# Homo sapiens MMAB (Corrinoid adenosyltransferase MMAB) (entries 1 to 234 of 702)

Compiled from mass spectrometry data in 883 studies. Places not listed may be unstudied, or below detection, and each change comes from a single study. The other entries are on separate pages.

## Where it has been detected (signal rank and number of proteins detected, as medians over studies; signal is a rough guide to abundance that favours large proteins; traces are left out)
  EBC-1 cells	no. 370 of 5000 (2 studies, 230 to 500)
  anterior lens capsule	no. 390 of 5500 (1 study)
  prostate tumor orthograft (Homo sapiens with Mus musculus)	no. 380 of 3000 (1 study)
  HEK293T cells (Homo sapiens with Severe acute respiratory syndrome coronavirus 2)	no. 700 of 5200 (1 study)
  hepatocytes	no. 640 of 3500 (7 studies, 480 to 1100)
  primary hepatocytes	no. 820 of 4900 (3 studies, 580 to 830)
  occipital artery	no. 770 of 4200 (1 study)
  liver	no. 890 of 4700 (20 studies, middle half 750 to 1000)
  NCI-H660 cells	no. 1300 of 9500 (1 study)
  cultured adipocytes	no. 1000 of 6000 (1 study)
  CuFi-5 cells	no. 880 of 3700 (1 study)
  adrenal gland	no. 1200 of 6300 (3 studies, 400 to 1500)
  22Rv1 cells	no. 1100 of 5100 (9 studies, middle half 880 to 1600)
  VCaP cells	no. 1200 of 6300 (2 studies, 1100 to 1300)
  RMG-1 cells	no. 780 of 2500 (1 study)
  GSC456 glioblastoma stem cells	no. 1300 of 7000 (1 study)
  Huh7 cells	no. 1400 of 7400 (9 studies, middle half 1300 to 2300)
  differentiated neural progenitor cells	no. 1200 of 5900 (1 study)
  heart left ventricle	no. 1200 of 5500 (3 studies, 1000 to 2200)
  intestinal organoid monolayers (Homo sapiens with microbial community)	no. 1300 of 6300 (1 study)
  Flp-In T-REx 293 cells	no. 1500 of 8300 (1 study)
  stem cell-derived islets	no. 1100 of 4700 (1 study)
  KMS-34 cells	no. 1100 of 4700 (1 study)
  Mast97 cells	no. 1600 of 8700 (1 study)
  T47D cells	no. 1100 of 4300 (8 studies, middle half 930 to 1300)
  CD4+ CAR-T cells	no. 1200 of 5100 (1 study)
  substantia nigra	no. 1300 of 5200 (1 study)
  jejunal enterocytes	no. 1400 of 6200 (1 study)
  Panc 10.05 cells	no. 1300 of 5500 (1 study)
  H1944 cells	no. 930 of 2700 (1 study)
  ML-2 cells	no. 1400 of 5800 (1 study)
  temporal artery	no. 1200 of 4200 (1 study)
  N/TERT-1 keratinocytes	no. 1500 of 6900 (1 study)
  iPSC-derived dopaminergic neurons	no. 1700 of 8800 (1 study)
  jejunal mucosa	no. 1500 of 6400 (1 study)
  LNCaP cells	no. 1300 of 5000 (8 studies, middle half 1200 to 1300)
  KCNR cells	no. 1700 of 8700 (1 study)
  jejunal enteroids	no. 1600 of 6700 (1 study)
  iPSC-derived microglia	no. 1400 of 5000 (2 studies, 1200 to 1500)
  colon organoids	no. 1700 of 7500 (1 study)
  left ventricle	no. 1400 of 5000 (5 studies, 620 to 2000)
  AMO-1 cells	no. 1400 of 5300 (1 study)
  colon cancer cells	no. 1500 of 6100 (1 study)
  Huh7 xenograft tumor (Homo sapiens with Mus musculus)	no. 1300 of 4400 (1 study)
  HPAF-II cells	no. 1200 of 3400 (2 studies, 760 to 1600)
  cholangiocytes	no. 1700 of 7500 (1 study)
  MAST109 cells	no. 1900 of 8700 (1 study)
  bronchoalveolar lavage fluid	no. 1400 of 4600 (1 study)
  pancreatic islets	no. 1500 of 5800 (2 studies, 1500 to 1600)
  BE(2)-C cells	no. 1700 of 7400 (1 study)
  frontal cortex	no. 1300 of 3900 (4 studies, 890 to 1800)
  hepatocyte spheroids	no. 1100 of 3200 (3 studies, 460 to 1300)
  sperm	no. 1400 of 5000 (5 studies, 450 to 2100)
  thyroid	no. 960 of 2200 (1 study)
  NUGC-4 cells	no. 1000 of 2300 (1 study)
  adipocytes	no. 1300 of 3700 (2 studies, 790 to 1700)
  left atrial appendage	no. 980 of 2200 (1 study)
  liver sinusoidal endothelial cells	no. 1700 of 6800 (1 study)
  GAMG cells	no. 1800 of 7000 (2 studies, 1400 to 2200)
  Calu-3 cells	no. 1800 of 7400 (2 studies, 1700 to 2000)
  skin organoid epidermis	no. 1800 of 7100 (1 study)
  patient-derived tumoroids	no. 1700 of 6600 (1 study)
  adrenal medulla	no. 1100 of 2400 (1 study)
  LGG275 astrocytoma cells	no. 1600 of 5300 (1 study)
  SW1463 cells	no. 2000 of 8600 (1 study)
  breast cell lines	no. 1000 of 2300 (1 study)
  mobilized peripheral blood CD34+ cells	no. 2000 of 8300 (1 study)
  exocrine pancreas	no. 1800 of 6700 (1 study)
  293T cells (Homo sapiens with Severe acute respiratory syndrome coronavirus 2)	no. 2000 of 7600 (1 study)
  liver metastasis	no. 1900 of 7000 (1 study)
  colorectal cancer organoids	no. 1800 of 6200 (3 studies, 1600 to 2400)
  skin tumor	no. 1800 of 6500 (1 study)
  A431 cells	no. 1800 of 6200 (4 studies, 1500 to 2500)
  QBI-293 cells	no. 1900 of 7000 (1 study)
  Calu-3 cells (Homo sapiens with Severe acute respiratory syndrome coronavirus 2)	no. 2000 of 7400 (4 studies, 990 to 3300)
  CD4+ T cells	no. 2000 of 7700 (2 studies, 2000 to 2100)
  Huh7 cells (Homo sapiens with SARS coronavirus)	no. 1900 of 6500 (1 study)
  HEK293A cells	no. 1500 of 4400 (1 study)
  LS180 cells	no. 2400 of 11000 (1 study)
  right atrium	no. 1700 of 5200 (2 studies)
  low-grade serous ovarian carcinoma cell lines	no. 1700 of 5500 (1 study)
  platelets	no. 1500 of 3800 (2 studies, 860 to 2000)
  lung adenocarcinoma cells	no. 2000 of 7100 (2 studies, 1400 to 2600)
  thoracic aorta	no. 2000 of 6800 (1 study)
  THP-1 macrophages (Homo sapiens with Vaccinia virus)	no. 2000 of 7200 (1 study)
  iPSC-derived astrocytes	no. 2000 of 6800 (4 studies, 1200 to 3600)
  iPSC-derived astrocytes (Homo sapiens with JC polyomavirus)	no. 2100 of 7600 (1 study)
  skull	no. 1400 of 3300 (1 study)
  mammary epithelial and breast cancer cell lines	no. 1600 of 4300 (1 study)
  KM12L4a cells	no. 1800 of 5600 (1 study)
  PEO1 cells	no. 1900 of 6300 (1 study)
  MV4-11 cells	no. 1900 of 6300 (6 studies, 1100 to 2500)
  left atrium	no. 1800 of 5300 (1 study)
  neural stem cells	no. 2200 of 8400 (2 studies, 850 to 3600)
  iPSC-derived cardiomyocytes	no. 1900 of 6000 (5 studies, 870 to 3100)
  HEK293 Flp-In cells	no. 2200 of 8400 (1 study)
  colon goblet cells	no. 2000 of 6800 (1 study)
  prostate cancer cells	no. 2300 of 8400 (2 studies, 1400 to 3100)
  kidney tubules	no. 1700 of 5000 (1 study)
  intracellular in epithelial cells (Pseudomonas aeruginosa with Homo sapiens)	no. 1600 of 4200 (1 study)
  ABC-1 cells	no. 1400 of 3300 (1 study)
  left ventricle myocardium	no. 1300 of 2700 (2 studies, 910 to 1700)
  H460 cells	no. 1700 of 4800 (2 studies, 960 to 2500)
  skeletal muscle fibers	no. 1200 of 2400 (2 studies, 840 to 1600)
  gastric cancer cell lines	no. 2200 of 7500 (1 study)
  LX-2 cells	no. 2100 of 7300 (2 studies, 2100 to 2200)
  pancreatic cancer cell lines	no. 1500 of 3500 (1 study)
  Huh7 cells (Homo sapiens with MERS coronavirus)	no. 2100 of 6900 (1 study)
  SK-N-BE(2) cells	no. 2000 of 6600 (2 studies, 1600 to 2500)
  right ventricle myocardium	no. 1300 of 2600 (1 study)
  cerebral organoids	no. 2000 of 6100 (7 studies, 890 to 3700)
  293T cells	no. 1900 of 5400 (2 studies, 1800 to 2000)
  interventricular septum	no. 1900 of 5400 (1 study)
  T-REx-293 cells	no. 2200 of 7100 (2 studies, 1600 to 2700)
  air-liquid interface bronchial epithelial cultures (Homo sapiens with Rhinovirus C)	no. 1100 of 1900 (1 study)
  liver spheroids	no. 1600 of 3700 (2 studies, 980 to 2100)
  telencephalic organoids	no. 2000 of 5900 (1 study)
  right atrial appendage	no. 1600 of 3900 (1 study)
  glioma stem cells	no. 2400 of 8500 (2 studies, 2300 to 2400)
  MCF-7 cells	no. 1900 of 5200 (26 studies, middle half 1500 to 2200)
  Ewing sarcoma cells	no. 2200 of 7300 (1 study)
  iPSC-derived midbrain dopaminergic neurons	no. 2100 of 6800 (2 studies, 1900 to 2400)
  RPMI-8226 cells	no. 2000 of 6200 (2 studies, 1600 to 2500)
  MDA-MB-415 cells	no. 1700 of 4000 (1 study)
  skin fibroblasts	no. 2200 of 7300 (2 studies, 1900 to 2600)
  SQ20B cells	no. 1500 of 3200 (1 study)
  RC-K8 cells	no. 2300 of 7800 (1 study)
  ReN-derived astrocytes	no. 1300 of 2300 (1 study)
  OCI-AML2 cells	no. 1900 of 5200 (2 studies, 1200 to 2600)
  iPSC-derived macrophages	no. 1900 of 5300 (3 studies, 1300 to 2100)
  HMy2.C1R cells	no. 2300 of 7700 (1 study)
  AC16 cells	no. 2100 of 6500 (2 studies, 1600 to 2700)
  granulosa cells	no. 1700 of 4000 (4 studies, 1100 to 2300)
  Huh7 cells (Homo sapiens with Severe acute respiratory syndrome coronavirus 2)	no. 2100 of 5900 (2 studies, 1300 to 2800)
  transplanted colon organoids	no. 1800 of 4700 (1 study)
  SCC61 cells	no. 1600 of 3300 (1 study)
  HL-60 cells	no. 2000 of 5500 (4 studies, 1900 to 3100)
  HEK293 cells	no. 2100 of 6100 (43 studies, middle half 1600 to 2700)
  DKFZ-BT66 cells	no. 2100 of 5700 (1 study)
  induced neurons	no. 2300 of 6900 (4 studies, 2000 to 3600)
  pericytes (Homo sapiens with Severe acute respiratory syndrome coronavirus 2)	no. 2200 of 6500 (1 study)
  patient-derived glioblastoma cells	no. 1700 of 4100 (1 study)
  trigeminal ganglion	no. 1300 of 2300 (1 study)
  Huh1 cells	no. 2100 of 5900 (2 studies, 1900 to 2400)
  HEK293T cells	no. 2100 of 5600 (36 studies, middle half 1800 to 2400)
  iPSC-derived endothelial cells	no. 2300 of 6700 (1 study)
  SK-MEL-147 cells	no. 2500 of 8000 (1 study)
  RERF-LC-KJ cells	no. 1600 of 3300 (1 study)
  kidney cortex	no. 1900 of 4600 (2 studies, 1500 to 2200)
  cervical squamous cell carcinoma cells	no. 2200 of 6300 (1 study)
  DLD-1 cells	no. 2700 of 9300 (2 studies, 2600 to 2800)
  MD55A3 cells	no. 2400 of 7700 (1 study)
  Flp-In 293 cells	no. 2400 of 7700 (1 study)
  brain	no. 2000 of 4900 (4 studies, 1200 to 3100)
  temporal cortex	no. 1900 of 4800 (2 studies)
  OVCAR-3 cells	no. 2600 of 8700 (2 studies, 2400 to 2800)
  LNCaP-abl cells	no. 1200 of 1900 (1 study)
  kidney tubulointerstitium	no. 2300 of 6800 (1 study)
  2-cell embryo	no. 2200 of 6100 (1 study)
  prefrontal cortex	no. 2600 of 8500 (1 study)
  A549-hACE2 cells	no. 2300 of 6700 (1 study)
  subcutaneous adipose tissue	no. 1900 of 4800 (2 studies, 1300 to 2600)
  brown adipocytes	no. 1600 of 3100 (1 study)
  heart	no. 1800 of 4200 (3 studies, 1100 to 1900)
  parietal cortex	no. 1700 of 3700 (1 study)
  leukemic stem/progenitor cells	no. 2500 of 7800 (1 study)
  SK-N-BE(2)-C cells	no. 1900 of 4700 (1 study)
  TT cells	no. 2600 of 8100 (1 study)
  VL-17A cells	no. 2200 of 6100 (1 study)
  OPM-2 cells	no. 2600 of 8100 (1 study)
  Ramos cells	no. 2100 of 5500 (4 studies, 1800 to 2500)
  MOLM-13 cells	no. 2200 of 5800 (3 studies, 2200 to 2300)
  kidney	no. 1600 of 3200 (7 studies, 1200 to 2400)
  cerebral cortex	no. 2100 of 5500 (5 studies, 1600 to 3000)
  cerebellum	no. 1800 of 3800 (2 studies, 1400 to 2200)
  MCF7 and T47D cells	no. 2500 of 7400 (1 study)
  A549-hACE2 cells (Homo sapiens with Severe acute respiratory syndrome coronavirus 2)	no. 2400 of 6700 (1 study)
  germinal vesicle oocytes	no. 2200 of 6000 (1 study)
  GP2d cells	no. 2300 of 6200 (1 study)
  BLM cells	no. 2600 of 7700 (1 study)
  KM12C cells	no. 2400 of 6800 (1 study)
  skeletal muscle	no. 1500 of 2700 (7 studies, 990 to 2200)
  A549 cells	no. 2400 of 6500 (23 studies, middle half 2100 to 3200)
  U-87 MG cells	no. 2500 of 7400 (3 studies, 1800 to 2700)
  pericytes (Homo sapiens with Human immunodeficiency virus 1 with Severe acute respiratory syndrome coronavirus 2)	no. 2400 of 6500 (1 study)
  SupT1 cells	no. 1400 of 2300 (1 study)
  HaCaT cells	no. 2400 of 6600 (5 studies, 1400 to 3400)
  cancer cell lines	no. 2500 of 6900 (2 studies, 1600 to 3400)
  pancreas	no. 2400 of 6300 (2 studies, 2100 to 2700)
  proximal tubular epithelial cells	no. 2400 of 6400 (1 study)
  AML cells	no. 2300 of 6000 (3 studies, 2300 to 3200)
  breast tumor	no. 2000 of 4600 (3 studies, 1800 to 2700)
  HPDE cells	no. 1500 of 2500 (1 study)
  bladder cancer cell lines	no. 2100 of 4900 (1 study)
  glioblastoma primary cells	no. 1700 of 3200 (1 study)
  meninges	no. 1700 of 3100 (1 study)
  RS4;11 cells	no. 2300 of 5800 (1 study)
  ventricular zone	no. 1500 of 2600 (1 study)
  HCT-15 cells	no. 2300 of 5900 (2 studies, 2300 to 2400)
  monocyte-derived macrophages	no. 2300 of 5700 (7 studies, 1800 to 3300)
  SK-MEL-2 cells	no. 2500 of 6600 (1 study)
  Ishikawa cells	no. 2200 of 5400 (2 studies, 1900 to 2600)
  HSC-6 cells	no. 1800 of 3200 (1 study)
  Jurkat cells	no. 2500 of 6700 (12 studies, middle half 2000 to 3400)
  perirhinal cortex	no. 2200 of 4900 (1 study)
  LUHMES cells	no. 2100 of 4700 (2 studies, 1500 to 2800)
  cultured cancer cells	no. 2800 of 8300 (1 study)
  bone marrow stromal stem cells	no. 1900 of 3700 (1 study)
  KGN cells	no. 2100 of 4600 (2 studies, 1600 to 2600)
  HGEK-16 gingival keratinocytes (Homo sapiens with Aggregatibacter actinomycetemcomitans)	no. 1800 of 3300 (1 study)
  neural progenitor cells	no. 2700 of 7300 (3 studies, 2200 to 2700)
  C3A cells	no. 1800 of 3400 (1 study)
  PANC-1 cells	no. 2800 of 7800 (3 studies, 2600 to 4700)
  A431/CCKBR cells	no. 1900 of 3500 (1 study)
  DKFZ-BT40 cells	no. 2400 of 5600 (1 study)
  MCF10A cells	no. 2500 of 6300 (7 studies, 1600 to 3500)
  JeKo-1 cells	no. 2400 of 5500 (1 study)
  Ewing sarcoma xenograft tumors (Homo sapiens with Mus musculus)	no. 2400 of 5600 (1 study)
  Expi293F cells	no. 1900 of 3400 (1 study)
  OKF6/TERT1 cells	no. 2100 of 4100 (1 study)
  limbal epithelial stem cells	no. 2100 of 4100 (1 study)
  hepatic stellate cells	no. 2600 of 6400 (1 study)
  HepG2 cells	no. 2500 of 6200 (19 studies, middle half 1900 to 2800)
  Huh-7 Lunet cells	no. 1700 of 2700 (1 study)
  Purkinje cells	no. 1900 of 3400 (1 study)
  urothelial cells	no. 2800 of 7500 (1 study)
  soleus muscle	no. 2200 of 4700 (2 studies, 1300 to 3100)
  OECM-1 cells	no. 2600 of 6700 (1 study)
  HGEK-16 gingival keratinocytes (Homo sapiens with Aggregatibacter aphrophilus with Aggregatibacter actinomycetemcomitans)	no. 1900 of 3300 (1 study)
  NUGC cells	no. 1500 of 2200 (1 study)
  BeWo b30 cells	no. 2000 of 4000 (1 study)
  SEM cells	no. 2900 of 8100 (1 study)
  pancreatic ductal adenocarcinoma xenograft (Homo sapiens with Mus musculus)	no. 1700 of 2800 (1 study)
  THP-1 cells (Homo sapiens with Semliki Forest virus)	no. 2300 of 4900 (1 study)